**Saccharomyces cerevisiae Transcription elongation factor SPT6 (SPT6)**

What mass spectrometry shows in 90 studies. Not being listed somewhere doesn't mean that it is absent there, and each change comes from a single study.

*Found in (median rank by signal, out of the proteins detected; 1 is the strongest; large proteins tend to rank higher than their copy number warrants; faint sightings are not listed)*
cultured cells: rank 650 of 3000 (82 studies, middle half 460 to 990)
meiotic cells: rank 880 of 2600 (1 study)
colonies: rank 960 of 2500 (1 study)

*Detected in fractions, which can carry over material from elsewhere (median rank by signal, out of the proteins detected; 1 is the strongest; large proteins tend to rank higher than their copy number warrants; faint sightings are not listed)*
cultured cells, chromatin: rank 72 of 4300 (2 studies, 27 to 120)
cultured cells, nucleus: rank 190 of 3400 (1 study)
cultured cells, insoluble fraction: rank 400 of 3000 (2 studies, 330 to 470)
cultured cells, soluble fraction: rank 490 of 2700 (3 studies, 480 to 510)
cultured cells, ER membranes, Rtn1 immunoisolation: rank 500 of 2300 (1 study)
cultured cells, carbonate-washed membranes: rank 590 of 2900 (1 study)
cultured cells, ER membranes, Elo3 immunoisolation: rank 520 of 2100 (1 study)
cultured cells, crude membranes: rank 800 of 3500 (1 study)
cultured cells, cytosol: rank 770 of 2600 (1 study)

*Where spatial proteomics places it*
nucleus: yeast cells

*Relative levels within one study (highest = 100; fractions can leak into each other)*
fractions of cultured cells: whole 100, carbonate-washed membranes 46, ER membranes, Rtn1 immunoisolation 35, crude membranes 33
fractions of cultured cells: cytosol 100, 1,000 g pellet 55, 3,000 g pellet 47, 6,000 g pellet 33, down to 12,000 g pellet 26

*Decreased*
46 °C for 30 min vs 25 °C, in soluble fraction of Saccharomyces cerevisiae cultures: 2.1-fold (n=3)
Zeocin vs untreated, in wild-type cells, in chromatin fraction of alpha-factor G1-arrested Saccharomyces cerevisiae cells: 1.6-fold (n=3)
H2O2 (0.4 mM, 1 h) vs unstressed, eIF4G1-only strain, in Saccharomyces cerevisiae homogenic eIF4G1-only strain cells grown in SCD medium: 1.5-fold (n=4)

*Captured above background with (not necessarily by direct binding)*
GFP-Sgt1 pull-down vs GFP alone, at 30 °C, in anti-GFP pull-downs from Saccharomyces cerevisiae cells expressing GFP or GFP-Sgt1: 2.2-fold (n=4)
GFP-Sgt1 pull-down vs GFP alone, after heat shock at 42 °C for 30 min, in anti-GFP pull-downs from Saccharomyces cerevisiae cells expressing GFP or GFP-Sgt1: 2.2-fold (n=4)

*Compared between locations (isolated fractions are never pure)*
pellet vs supernatant fraction, unstressed, in high-speed sedimentation fractions of cross-linked lysate of Saccharomyces cerevisiae cells expressing Myc-tagged Tpk3: 2.1-fold lower (n=3)
Elo3-isolated ER membranes vs whole cell lysate, in Saccharomyces cerevisiae cells expressing Elo3 bait grown in SCD complete medium: 1.4-fold lower (n=3)
Rtn1-isolated ER membranes vs whole cell lysate, in Saccharomyces cerevisiae cells expressing Rtn1 bait grown in SCD complete medium: 1.4-fold lower (n=3)

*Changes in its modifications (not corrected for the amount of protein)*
S134 phosphorylation (P23615): 8 days of starvation vs exponential growth, both untreated, in Saccharomyces cerevisiae cells grown in SD medium: 2.9-fold lower (n=3)
S134 phosphorylation (P23615): starvation vs exponential growth, in Saccharomyces cerevisiae BY4741 cells: 1.9-fold lower (n=2)
S136 phosphorylation (P23615): heat shock vs exponential growth, both untreated, in Saccharomyces cerevisiae cells grown in SD medium: 2.8-fold higher (n=3)
S142 phosphorylation (P23615): 8 days of starvation vs exponential growth, both untreated, in Saccharomyces cerevisiae cells grown in SD medium: quantified only in day 8 untreated (n=3)
S142 phosphorylation (P23615): starvation vs exponential growth, in Saccharomyces cerevisiae BY4741 cells: 17-fold higher (n=2)
S155 phosphorylation (P23615): starvation vs exponential growth, in Saccharomyces cerevisiae BY4741 cells: 3.8-fold lower (n=2)
S295 phosphorylation (P23615): starvation vs exponential growth, in Saccharomyces cerevisiae BY4741 cells: 4.6-fold higher (n=2)